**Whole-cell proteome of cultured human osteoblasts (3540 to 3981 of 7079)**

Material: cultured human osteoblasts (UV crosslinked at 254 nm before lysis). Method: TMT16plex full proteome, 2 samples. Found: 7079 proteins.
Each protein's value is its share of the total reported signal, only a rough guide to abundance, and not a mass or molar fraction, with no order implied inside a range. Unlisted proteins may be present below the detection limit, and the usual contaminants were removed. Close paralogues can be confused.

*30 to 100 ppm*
Gene	Accession	Protein
A0A087WV05	A0A087WV05	c-Myc-binding protein
A0A0A0MS59	A0A0A0MS59	Helicase SRCAP
A0A0B4J2E5	A0A0B4J2E5	Protein LOC102724159
A8MT02	A8MT02	Small nuclear ribonucleoprotein-associated proteins B and B'
ABCB6	H7BXK9	ATP-binding cassette sub-family B member 6, mitochondrial
ABHD10	Q9NUJ1	Palmitoyl-protein thioesterase ABHD10, mitochondrial
ABHD11	Q8NFV4	sn-1-specific diacylglycerol lipase ABHD11
ABI2	A0A0C4DG21	Abl interactor 2
ABL1	P00519	Tyrosine-protein kinase ABL1
ACAD11	Q709F0	Acyl-CoA dehydrogenase family member 11
ACSF3	Q4G176	Malonate--CoA ligase ACSF3, mitochondrial
ADI1	Q9BV57	Acireductone dioxygenase
ADO	Q96SZ5	2-aminoethanethiol dioxygenase
AFG2B	Q9BVQ7	ATPase family gene 2 protein homolog B
AGAP3	Q96P47	Arf-GAP with GTPase, ANK repeat and PH domain-containing protein 3
AK4	P27144	Adenylate kinase 4, mitochondrial
AKAP8	O43823	A-kinase anchor protein 8
AKR1C2	B4DK69	Aldo-keto reductase family 1 member C2
AKT1S1	Q96B36	Proline-rich AKT1 substrate 1
AKT2	P31751	RAC-beta serine/threonine-protein kinase
ALDH2	P05091	Aldehyde dehydrogenase, mitochondrial
ALDH3B1	P43353	Aldehyde dehydrogenase family 3 member B1
ALDOC	P09972	Fructose-bisphosphate aldolase C
AMPH	P49418	Amphiphysin
ANAPC2	Q9UJX6	Anaphase-promoting complex subunit 2
ANKH	Q9HCJ1	Mineralization regulator ANKH
ANKRD50	Q9ULJ7	Ankyrin repeat domain-containing protein 50
ANKRD52	Q8NB46	Serine/threonine-protein phosphatase 6 regulatory ankyrin repeat subunit C
ANTXR2	P58335	Anthrax toxin receptor 2
ARGLU1	Q9NWB6	Arginine and glutamate-rich protein 1
ARHGAP21	Q5T5U3	Rho GTPase-activating protein 21
ARHGAP31	Q2M1Z3	Rho GTPase-activating protein 31
ARHGEF40	Q8TER5	Rho guanine nucleotide exchange factor 40
ARIH2	O95376	E3 ubiquitin-protein ligase ARIH2
ARL8A	Q96BM9	ADP-ribosylation factor-like protein 8A
ARMC1	Q9NVT9	Armadillo repeat-containing protein 1
ARMC10	Q8N2F6	Armadillo repeat-containing protein 10
ARSA	A0A0C4DFZ2	Arylsulfatase A
ASAH1	E7EMM4	Acid ceramidase
ASPSCR1	Q9BZE9	Tether containing UBX domain for GLUT4
ATG9A	Q7Z3C6	Autophagy-related protein 9A
ATP6AP2	O75787	Renin receptor
ATR	Q13535	Serine/threonine-protein kinase ATR
ATRN	O75882	Attractin
BABAM1	Q9NWV8	BRISC and BRCA1-A complex member 1
BACC1	Q8IXM2	BPTF-associated chromatin complex component 1
BAIAP2L1	Q9UHR4	BAR/IMD domain-containing adapter protein 2-like 1
BCAS2	O75934	Pre-mRNA-splicing factor SPF27
BCAS3	K7ESE9	Breast carcinoma-amplified sequence 3
BCL2L13	Q9BXK5	Bcl-2-like protein 13
BET1	H7C1N3	BET1 homolog
BLTP3B	A0JNW5	Bridge-like lipid transfer protein family member 3B
BMP1	P13497	Bone morphogenetic protein 1
BMP2K	Q9NSY1	BMP-2-inducible protein kinase
BRK1	Q8WUW1	Protein BRICK1
BROX	Q5VW32	BRO1 domain-containing protein BROX
C1GALT1	Q9NS00	Glycoprotein-N-acetylgalactosamine 3-beta-galactosyltransferase 1
C9orf78	Q9NZ63	Splicing factor C9orf78
CA2	P00918	Carbonic anhydrase 2
CADM1	A0A087WZR6	Cell adhesion molecule 1
CAMLG	P49069	Guided entry of tail-anchored proteins factor CAMLG
CANT1	Q8WVQ1	Soluble calcium-activated nucleotidase 1
CASP4	A0A087WZP8	Caspase
CASP6	P55212	Caspase-6
CAVIN2	O95810	Caveolae-associated protein 2
CCDC51	Q96ER9	Mitochondrial potassium channel
CCNB1	E9PC90	G2/mitotic-specific cyclin-B1
CD74	P04233	HLA class II histocompatibility antigen gamma chain
CD81	A6NMH8	Tetraspanin
CDCA2	E9PEI0	Cell division cycle-associated protein 2
CDK12	Q9NYV4	Cyclin-dependent kinase 12
CENPH	H0Y9E6	Centromere protein H
CEP135	Q66GS9	Centrosomal protein of 135 kDa
CFAP36	Q96G28	Cilia- and flagella-associated protein 36
CHAF1B	Q13112	Chromatin assembly factor 1 subunit B
CHP1	Q99653	Calcineurin B homologous protein 1
CIAO1	O76071	Probable cytosolic iron-sulfur protein assembly protein CIAO1
CISD1	Q9NZ45	CDGSH iron-sulfur domain-containing protein 1
CMSS1	C9J384	Protein CMSS1
COA7	Q96BR5	Cytochrome c oxidase assembly factor 7
COLGALT2	Q5SXQ3	Procollagen galactosyltransferase 2
COMMD2	F8WBW1	COMM domain-containing protein 2
COMMD4	H3BM91	COMM domain-containing protein 4
COQ8B	Q96D53	Atypical kinase COQ8B, mitochondrial
CPNE8	E7ENV7	Copine-8
CRELD2	Q6UXH1	Protein disulfide isomerase CRELD2
CTBS	Q01459	Di-N-acetylchitobiase
CTH	P32929	Cystathionine gamma-lyase
CTNNAL1	Q9UBT7	Alpha-catulin
CWC15	Q9P013	Spliceosome-associated protein CWC15 homolog
CWC27	Q6UX04	Spliceosome-associated protein CWC27 homolog
CXCL12	P48061	Stromal cell-derived factor 1
CYBC1	Q9BQA9	Cytochrome b-245 chaperone 1
DBI	A0A0A0MTI5	Acyl-CoA-binding protein
DCAF1	Q9Y4B6	DDB1- and CUL4-associated factor 1
DDRGK1	Q96HY6	DDRGK domain-containing protein 1
DDX28	Q9NUL7	Probable ATP-dependent RNA helicase DDX28
DDX31	F8WAJ0	Probable ATP-dependent RNA helicase DDX31
DDX3Y	O15523	ATP-dependent RNA helicase DDX3Y
DDX52	Q9Y2R4	Probable ATP-dependent RNA helicase DDX52
DDX55	F5H5U2	ATP-dependent RNA helicase DDX55
DENND2B	P78524	DENN domain-containing protein 2B
DERL1	B4E1G1	Derlin
DHODH	Q02127	Dihydroorotate dehydrogenase (quinone), mitochondrial
DHX33	Q9H6R0	ATP-dependent RNA helicase DHX33
DIABLO	Q9NR28	Diablo IAP-binding mitochondrial protein
DMXL1	F5H269	DmX-like protein 1
DNAJC1	Q96KC8	DnaJ homolog subfamily C member 1
DNAJC16	Q9Y2G8	DnaJ homolog subfamily C member 16
DNAJC19	Q96DA6	Mitochondrial import inner membrane translocase subunit TIM14
DNMBP	Q6XZF7	Dynamin-binding protein
DNPH1	H0Y8X4	2'-deoxynucleoside 5'-phosphate N-hydrolase 1
DOP1B	Q9Y3R5	Protein DOP1B
DPF2	J3KMZ8	Zinc finger protein ubi-d4
DPH5	A0A087WXP7	Diphthine methyl ester synthase
DR1	Q01658	Protein Dr1
DSE	Q9UL01	Dermatan-sulfate epimerase
DSG2	Q14126	Desmoglein-2
DUSP12	Q9UNI6	Dual specificity protein phosphatase 12
DUSP23	Q9BVJ7	Dual specificity protein phosphatase 23
DVL2	I3L2N2	Segment polarity protein dishevelled homolog DVL-2
E7EQ34	E7EQ34	Golgi SNAP receptor complex member 2
EBP	C9J719	3-beta-hydroxysteroid-Delta(8),Delta(7)-isomerase
ECM1	Q16610	Extracellular matrix protein 1
EED	O75530	Polycomb protein EED
EFR3A	Q14156	Protein EFR3 homolog A
EHHADH	Q08426	Peroxisomal bifunctional enzyme
EHMT2	A0A0G2JIR1	Histone-lysine N-methyltransferase EHMT2
EMC8	O43402	ER membrane protein complex subunit 8
EMSY	E9PMC9	BRCA2-interacting transcriptional repressor EMSY
ENDOG	Q14249	Endonuclease G, mitochondrial
EPB41L3	A0A0A0MRA8	Band 4.1-like protein 3
ERCC3	P19447	General transcription and DNA repair factor IIH helicase/translocase subunit XPB
EXD2	Q9NVH0	Exonuclease 3'-5' domain-containing protein 2
EXOSC3	Q9NQT5	Exosome complex component RRP40
EXOSC7	Q15024	Exosome complex component RRP42
EXOSC8	Q96B26	Exosome complex component RRP43
EXTL2	Q9UBQ6	Exostosin-like 2
FAM107B	C9J6N5	Protein FAM107B
FAM111A	Q96PZ2	Serine protease FAM111A
FAM120C	Q9NX05	Constitutive coactivator of PPAR-gamma-like protein 2
FANCD2	Q9BXW9	Fanconi anemia group D2 protein
FARS2	O95363	Phenylalanine--tRNA ligase, mitochondrial
FAS	P25445	Tumor necrosis factor receptor superfamily member 6
FASTKD2	Q9NYY8	FAST kinase domain-containing protein 2, mitochondrial
FBLIM1	E7EWE8	Filamin-binding LIM protein 1
FBXL20	J3KTA1	F-box and leucine-rich repeat protein 20, isoform CRA_a
FBXW11	Q9UKB1	F-box/WD repeat-containing protein 11
FNBP1L	Q5T0N5	Formin-binding protein 1-like
FOXRED1	Q96CU9	FAD-dependent oxidoreductase domain-containing protein 1
FUT11	Q495W5	GDP-fucose protein O-fucosyltransferase 4
FYTTD1	Q96QD9	UAP56-interacting factor
GAR1	Q9NY12	H/ACA ribonucleoprotein complex subunit 1
GHITM	Q9H3K2	Growth hormone-inducible transmembrane protein
GLO1	Q04760	Lactoylglutathione lyase
GNB1L	Q9BYB4	Guanine nucleotide-binding protein subunit beta-like protein 1
GNB4	Q9HAV0	Guanine nucleotide-binding protein subunit beta-4
GNL3L	Q9NVN8	Guanine nucleotide-binding protein-like 3-like protein
GRWD1	Q9BQ67	Glutamate-rich WD repeat-containing protein 1
GTF2B	Q00403	Transcription initiation factor IIB
GTF2H4	Q92759	General transcription factor IIH subunit 4
GTF3C2	Q8WUA4	General transcription factor 3C polypeptide 2
GUSB	P08236	Beta-glucuronidase
HDAC3	O15379	Histone deacetylase 3
HDHD2	K7EQD2	Haloacid dehalogenase-like hydrolase domain-containing protein 2
HEXIM1	O94992	Protein HEXIM1
HOMER3	Q9NSC5	Homer protein homolog 3
HSDL1	Q3SXM5	Inactive hydroxysteroid dehydrogenase-like protein 1
HYCC1	Q9BYI3	Hyccin
IFITM2	E9PQN9	Interferon-induced transmembrane protein 2
IFT74	Q96LB3	Intraflagellar transport protein 74 homolog
IGFBP4	P22692	Insulin-like growth factor-binding protein 4
INCENP	Q9NQS7	Inner centromere protein
INTS2	J3KMZ7	Integrator complex subunit 2
IPO13	O94829	Importin-13
IRF2BPL	Q9H1B7	Probable E3 ubiquitin-protein ligase IRF2BPL
ITGA4	P13612	Integrin alpha-4
ITPR2	Q14571	Inositol 1,4,5-trisphosphate-gated calcium channel ITPR2
JMJD6	B2WTI3	Bifunctional arginine demethylase and lysyl-hydroxylase JMJD6
JMY	Q8N9B5	Junction-mediating and -regulatory protein
KANK1	Q14678	KN motif and ankyrin repeat domain-containing protein 1
KIAA0319L	E7EN73	Dyslexia-associated protein KIAA0319-like protein
KIAA1671	Q9BY89	Uncharacterized protein KIAA1671
KIAA2013	Q8IYS2	Uncharacterized protein KIAA2013
KIF20A	O95235	Kinesin-like protein KIF20A
KIF2C	Q99661	Kinesin-like protein KIF2C
KIFC1	Q9BW19	Kinesin-like protein KIFC1
KLC4	Q9NSK0	Kinesin light chain 4
KYAT1	B7Z4W5	Cysteine conjugate-beta lyase cytoplasmic (Glutamine transaminase K, kyneurenine aminotransferase), isoform CRA_b
LANCL2	Q9NS86	LanC-like protein 2
LAS1L	Q9Y4W2	Ribosomal biogenesis protein LAS1L
LDLR	H0YM92	Low-density lipoprotein receptor
LPAR1	Q6GPG7	LPAR1 protein
LRCH3	Q96II8	DISP complex protein LRCH3
LRRC57	H3BSW0	Leucine-rich repeat-containing protein 57
LSM14A	Q8ND56	Protein LSM14 homolog A
LTBP2	G3V3X5	Latent-transforming growth factor beta-binding protein 2
LTV1	Q96GA3	Protein LTV1 homolog
LYPLA1	A0A087X1K9	Acyl-protein thioesterase 1
MAK16	Q9BXY0	Protein MAK16 homolog
MALT1	Q9UDY8	Mucosa-associated lymphoid tissue lymphoma translocation protein 1
MAN1A2	O60476	Mannosyl-oligosaccharide 1,2-alpha-mannosidase IB
MAPK8	P45983	Mitogen-activated protein kinase 8
MAPK9	P45984	Mitogen-activated protein kinase 9
MECP2	A0A087WXF0	Methyl-CpG-binding protein 2
MECR	Q9BV79	Enoyl-[acyl-carrier-protein] reductase, mitochondrial
MED23	Q5JWT2	Mediator of RNA polymerase II transcription subunit 23
MED27	Q6P2C8	Mediator of RNA polymerase II transcription subunit 27
MEMO1	Q9Y316	Protein MEMO1
MEST	C9JSW2	Mesoderm-specific transcript homolog protein
METTL13	Q8N6R0	eEF1A lysine and N-terminal methyltransferase
MFSD1	Q9H3U5	Lysosomal dipeptide transporter MFSD1
MFSD10	Q14728	Major facilitator superfamily domain-containing protein 10
MGA	H3BU53	MAX gene-associated protein
MGST1	P10620	Microsomal glutathione S-transferase 1
MPHOSPH6	H3BNT4	M-phase phosphoprotein 6
MPP1	Q00013	55 kDa erythrocyte membrane protein
MRPL11	Q9Y3B7	Large ribosomal subunit protein uL11m
MRPL13	Q9BYD1	Large ribosomal subunit protein uL13m
MRPL14	Q6P1L8	Large ribosomal subunit protein uL14m
MRPL16	Q9NX20	Large ribosomal subunit protein uL16m
MRPL28	A2IDC6	39S ribosomal protein L28, mitochondrial
MRPL30	Q8TCC3	Large ribosomal subunit protein uL30m
MRPL39	Q9NYK5	Large ribosomal subunit protein mL39
MRPL4	K7ES61	39S ribosomal protein L4, mitochondrial
MRPL46	Q9H2W6	Large ribosomal subunit protein mL46
MRPL51	Q4U2R6	Large ribosomal subunit protein mL51
MRPL57	Q9BQC6	Large ribosomal subunit protein mL63
MRPS28	Q9Y2Q9	Small ribosomal subunit protein bS1m
MRPS30	Q9NP92	Large ribosomal subunit protein mL65
MRTFB	Q9ULH7	Myocardin-related transcription factor B
MT-CO2	P00403	Cytochrome c oxidase subunit 2
MTERF3	Q96E29	Transcription termination factor 3, mitochondrial
MTMR1	F8WA39	Myotubularin-related protein 1
MTMR14	Q8NCE2	Phosphatidylinositol-3,5-bisphosphate 3-phosphatase MTMR14
MTX1	Q13505	Metaxin-1
MTX2	O75431	Metaxin-2
MVB12A	E9PLL0	Multivesicular body subunit 12A
MYD88	Q99836	Myeloid differentiation primary response protein MyD88
NAA16	Q6N069	N-alpha-acetyltransferase 16, NatA auxiliary subunit
NAA35	Q5VZE5	N-alpha-acetyltransferase 35, NatC auxiliary subunit
NAPRT	Q6XQN6	Nicotinate phosphoribosyltransferase
NAT14	Q8WUY8	Probable N-acetyltransferase 14
NCBP3	Q53F19	Nuclear cap-binding protein subunit 3
NCK2	O43639	Cytoplasmic protein NCK2
NCOA4	B4DF87	Nuclear receptor coactivator 4
NDUFA11	Q86Y39	NADH dehydrogenase [ubiquinone] 1 alpha subcomplex subunit 11
NDUFA3	O95167	NADH dehydrogenase [ubiquinone] 1 alpha subcomplex subunit 3
NDUFAF1	Q9Y375	Complex I intermediate-associated protein 30, mitochondrial
NDUFB7	P17568	NADH dehydrogenase [ubiquinone] 1 beta subcomplex subunit 7
NDUFS5	O43920	NADH dehydrogenase [ubiquinone] iron-sulfur protein 5
NECTIN2	Q92692	Nectin-2
NEO1	Q92859	Neogenin
NFRKB	Q6P4R8	Nuclear factor related to kappa-B-binding protein
NID2	Q14112	Nidogen-2
NIT1	Q86X76	Deaminated glutathione amidase
NMNAT1	Q9HAN9	Nicotinamide/nicotinic acid mononucleotide adenylyltransferase 1
NOL10	Q9BSC4	Nucleolar protein 10
NSMAF	Q92636	Protein FAN
NTMT1	Q9BV86	N-terminal Xaa-Pro-Lys N-methyltransferase 1
NUDT9	Q9BW91	ADP-ribose pyrophosphatase, mitochondrial
NUP43	Q8NFH3	Nucleoporin Nup43
NUSAP1	Q9BXS6	Nucleolar and spindle-associated protein 1
ORC4	O43929	Origin recognition complex subunit 4
OSMR	Q99650	Oncostatin-M-specific receptor subunit beta
OTUD7B	Q6GQQ9	OTU domain-containing protein 7B
PARVB	Q9HBI1	Beta-parvin
PAWR	Q96IZ0	PRKC apoptosis WT1 regulator protein
PAXBP1	Q9Y5B6	PAX3- and PAX7-binding protein 1
PCCB	C9JQS9	Propionyl-CoA carboxylase beta chain, mitochondrial
PCDHGC3	Q9UN70	Protocadherin gamma-C3
PCNT	O95613	Pericentrin
PDSS2	Q86YH6	All trans-polyprenyl-diphosphate synthase PDSS2
PEF1	Q9UBV8	Peflin
PGP	A6NDG6	Glycerol-3-phosphate phosphatase
PGRMC1	O00264	Membrane-associated progesterone receptor component 1
PHKA2	P46019	Phosphorylase b kinase regulatory subunit alpha, liver isoform
PHRF1	A0A0J9YWD5	PHD and RING finger domain-containing protein 1
PIGG	Q5H8A4	GPI ethanolamine phosphate transferase 2, catalytic subunit
PIGU	Q9H490	GPI-anchor transamidase component PIGU
PIK3R2	O00459	Phosphatidylinositol 3-kinase regulatory subunit beta
PIKFYVE	Q9Y2I7	1-phosphatidylinositol 3-phosphate 5-kinase
PKP4	A0A0D9SF60	Plakophilin-4
PLAT	B4DN26	Tissue-type plasminogen activator
PLK1	P53350	Serine/threonine-protein kinase PLK1
PLS1	Q14651	Plastin-1
PNPO	J3KS77	Pyridoxine-5'-phosphate oxidase
POLA2	Q14181	DNA polymerase alpha subunit B
POLD2	A0A087WWF6	DNA polymerase delta subunit 2
POLE	Q07864	DNA polymerase epsilon catalytic subunit A
POLR2C	P19387	DNA-directed RNA polymerase II subunit RPB3
POLR3C	Q9BUI4	DNA-directed RNA polymerase III subunit RPC3
PPHLN1	F8W0Q9	Periphilin-1
PPIL2	Q13356	RING-type E3 ubiquitin-protein ligase PPIL2
PPIL4	Q8WUA2	Peptidyl-prolyl cis-trans isomerase-like 4
PPP2R1B	P30154	Serine/threonine-protein phosphatase 2A 65 kDa regulatory subunit A beta isoform
PPP2R5E	Q16537	Serine/threonine-protein phosphatase 2A 56 kDa regulatory subunit epsilon isoform
PPP4C	P60510	Serine/threonine-protein phosphatase 4 catalytic subunit
PPT1	P50897	Palmitoyl-protein thioesterase 1
PRIM2	P49643	DNA primase large subunit
PRKACB	P22694	cAMP-dependent protein kinase catalytic subunit beta
PRKCD	Q05655	Protein kinase C delta type
PRKD2	Q9BZL6	Serine/threonine-protein kinase D2
PRMT7	Q9NVM4	Protein arginine N-methyltransferase 7
PRNP	A2A2V1	Major prion protein
PRP4K	Q13523	Serine/threonine-protein kinase PRP4 homolog
PRPF18	Q99633	Pre-mRNA-splicing factor 18
PRRX1	G3V2N3	Paired mesoderm homeobox protein 1
PSMB6	P28072	Proteasome subunit beta type-6
PTCD2	Q8WV60	Pentatricopeptide repeat-containing protein 2, mitochondrial
PTPRA	P18433	Receptor-type tyrosine-protein phosphatase alpha
PTPRF	P10586	Receptor-type tyrosine-protein phosphatase F
PTRH2	J3KQ48	Peptidyl-tRNA hydrolase 2, mitochondrial
PYCRL	A0A0A0MQS1	Pyrroline-5-carboxylate reductase
PYROXD1	Q8WU10	Pyridine nucleotide-disulfide oxidoreductase domain-containing protein 1
RAB29	O14966	Ras-related protein Rab-7L1
RAB35	Q15286	Ras-related protein Rab-35
RAB43	Q86YS6	Ras-related protein Rab-43
RAB4A	P20338	Ras-related protein Rab-4A
RABEP2	Q9H5N1	Rab GTPase-binding effector protein 2
RABGGTB	P53611	Geranylgeranyl transferase type-2 subunit beta
RAD21	O60216	Double-strand-break repair protein rad21 homolog
RAF1	P04049	RAF proto-oncogene serine/threonine-protein kinase
RAMAC	Q9BTL3	RNA guanine-N7 methyltransferase activating subunit
RASSF8	Q8NHQ8	Ras association domain-containing protein 8
RBM34	P42696	RNA-binding protein 34
RDH14	Q9HBH5	Retinol dehydrogenase 14
RILPL1	Q5EBL4	RILP-like protein 1
RIPK2	O43353	Receptor-interacting serine/threonine-protein kinase 2
RNASEL	Q05823	2-5A-dependent ribonuclease
RND3	P61587	Rho-related GTP-binding protein RhoE
RNF113A	O15541	E3 ubiquitin-protein ligase RNF113A
RNF114	A0A096LNV3	E3 ubiquitin-protein ligase RNF114
ROBO1	A0A087WTM1	Roundabout homolog 1
RPAP1	Q9BWH6	RNA polymerase II-associated protein 1
RPF1	Q9H9Y2	Ribosome production factor 1
RPIA	P49247	Ribose-5-phosphate isomerase
RPRD1A	Q96P16	Regulation of nuclear pre-mRNA domain-containing protein 1A
RPS27L	C9JLI6	40S ribosomal protein S27
RPS6KA1	E9PGT3	Ribosomal protein S6 kinase
RPUSD2	Q8IZ73	Pseudouridylate synthase RPUSD2
RRP8	O43159	Ribosomal RNA-processing protein 8
RTFDC1	A0A0A0MQR2	Protein RTF2 homolog
RUFY2	H0YD93	RUN and FYVE domain-containing protein 2
RWDD4	K4DI92	RWD domain containing 4A
SCAMP4	Q969E2	Secretory carrier-associated membrane protein 4
SCARB1	B7ZKQ9	SCARB1 protein
SCFD2	Q8WU76	Sec1 family domain-containing protein 2
SDE2	Q6IQ49	Splicing regulator SDE2
SEC14L2	B3KRD8	SEC14-like 2 (S. cerevisiae), isoform CRA_c
SEPT10	B5ME97	Septin 10, isoform CRA_c
SGSH	P51688	N-sulphoglucosamine sulphohydrolase
SH3BP1	Q9Y3L3	SH3 domain-binding protein 1
SHFL	Q9NUL5	Shiftless antiviral inhibitor of ribosomal frameshifting protein
SIN3B	O75182	Paired amphipathic helix protein Sin3b
SIRPA	P78324	Tyrosine-protein phosphatase non-receptor type substrate 1
SLC25A4	P12235	ADP/ATP translocase 1
SLC26A2	P50443	Sulfate transporter
SLC27A4	Q6P1M0	Long-chain fatty acid transport protein 4
SLC33A1	O00400	Acetyl-coenzyme A transporter 1
SLC39A14	E5RFZ8	Zinc transporter ZIP14
SLC7A5	Q01650	Large neutral amino acids transporter small subunit 1
SLU7	O95391	Pre-mRNA-splicing factor SLU7
SMARCD2	B9EGA3	SMARCD2 protein
SMYD3	Q9H7B4	Histone-lysine N-methyltransferase SMYD3
SMYD5	Q6GMV2	Protein-lysine N-trimethyltransferase SMYD5
SNAPIN	O95295	SNARE-associated protein Snapin
SNX8	Q9Y5X2	Sorting nexin-8
SORD	Q00796	Sorbitol dehydrogenase
SPAG5	Q96R06	Sperm-associated antigen 5
SPCS1	Q9Y6A9	Signal peptidase complex subunit 1
SPIN1	Q9Y657	Spindlin-1
SRA1	Q9HD15	Steroid receptor RNA activator 1
SRFBP1	Q8NEF9	Serum response factor-binding protein 1
SRPK2	P78362	SRSF protein kinase 2
SRSF10	O75494	Serine/arginine-rich splicing factor 10
SRSF11	Q05519	Serine/arginine-rich splicing factor 11
SSH3	Q8TE77	Protein phosphatase Slingshot homolog 3
SSU72	Q9NP77	RNA polymerase II subunit A C-terminal domain phosphatase SSU72
STAT5B	P51692	Signal transducer and activator of transcription 5B
STRN4	F5GYK2	Striatin-4
STX16	O14662	Syntaxin-16
SYNPO	Q8N3V7	Synaptopodin
SYNRG	Q9UMZ2	Synergin gamma
TACC1	O75410	Transforming acidic coiled-coil-containing protein 1
TANGO6	Q9C0B7	Transport and Golgi organization protein 6 homolog
TAOK2	Q9UL54	Serine/threonine-protein kinase TAO2
TCF20	Q9UGU0	Transcription factor 20
TENM3	Q9P273	Teneurin-3
TERF2IP	Q9NYB0	Telomeric repeat-binding factor 2-interacting protein 1
TGS1	Q96RS0	Trimethylguanosine synthase
THOC6	Q86W42	THO complex subunit 6
TIAL1	Q01085	Nucleolysin TIAR
TIMM50	Q3ZCQ8	Mitochondrial import inner membrane translocase subunit TIM50
TMA16	H0Y9X1	Translation machinery-associated protein 16
TMED7-TICAM2	A0A0A6YYA0	Protein TMED7-TICAM2
TMED8	Q6PL24	Protein TMED8
TMEM126A	Q9H061	Transmembrane protein 126A
TMEM131	Q92545	Transmembrane protein 131
TMEM237	Q96Q45	Transmembrane protein 237
TOM1L1	I3L4I4	TOM1-like protein 1
TOPBP1	Q92547	DNA topoisomerase 2-binding protein 1
TPST2	O60704	Protein-tyrosine sulfotransferase 2
TRAPPC3	A0A087WWM0	Trafficking protein particle complex subunit 3
TRHDE	Q9UKU6	Thyrotropin-releasing hormone-degrading ectoenzyme
TRIM16	B3KP96	Tripartite motif-containing protein 16
TRIM32	Q13049	E3 ubiquitin-protein ligase TRIM32
TRIM5	Q9C035	Tripartite motif-containing protein 5
TRIM56	Q9BRZ2	E3 ubiquitin-protein ligase TRIM56
TRMT6	Q9UJA5	tRNA (adenine(58)-N(1))-methyltransferase non-catalytic subunit TRM6
TTC13	Q8NBP0	Tetratricopeptide repeat protein 13
TTC28	Q96AY4	Tetratricopeptide repeat protein 28
TTK	P33981	Dual specificity protein kinase TTK
TUBA4A	P68366	Tubulin alpha-4A chain
TXLNG	Q9NUQ3	Gamma-taxilin
TXNDC9	O14530	Thioredoxin domain-containing protein 9
UBA7	P41226	Ubiquitin-like modifier-activating enzyme 7
UBAP2	Q5T6F2	Ubiquitin-associated protein 2
UBE2D1	P51668	Ubiquitin-conjugating enzyme E2 D1
UBE2V2	Q15819	Ubiquitin-conjugating enzyme E2 variant 2
UBL4A	P11441	Ubiquitin-like protein 4A
UBL5	Q9BZL1	Ubiquitin-like protein 5
UQCC2	Q9BRT2	Ubiquinol-cytochrome c reductase complex assembly factor 2
UQCRQ	O14949	Cytochrome b-c1 complex subunit 8
USP16	Q9Y5T5	Ubiquitin carboxyl-terminal hydrolase 16
USP25	Q9UHP3	Ubiquitin carboxyl-terminal hydrolase 25
USP34	Q70CQ2	Ubiquitin carboxyl-terminal hydrolase 34
UTP18	Q9Y5J1	U3 small nucleolar RNA-associated protein 18 homolog
VANGL1	Q8TAA9	Vang-like protein 1
VPS13A	Q96RL7	Intermembrane lipid transfer protein VPS13A
VTI1A	Q96AJ9	Vesicle transport through interaction with t-SNAREs homolog 1A
WDFY3	Q8IZQ1	WD repeat and FYVE domain-containing protein 3
WDR13	A0A087X091	WD repeat-containing protein 13
WDR41	Q9HAD4	WD repeat-containing protein 41
WDR7	A2RRE0	WD repeat-containing protein 7
WDR77	Q9BQA1	Methylosome protein WDR77
WTAP	Q15007	Pre-mRNA-splicing regulator WTAP
YIPF5	Q969M3	Protein YIPF5
ZDHHC5	Q9C0B5	Palmitoyltransferase ZDHHC5
ZFYVE21	Q9BQ24	Zinc finger FYVE domain-containing protein 21
ZNF512	G3XAG1	Zinc finger protein 512
ZWILCH	Q9H900	Protein zwilch homolog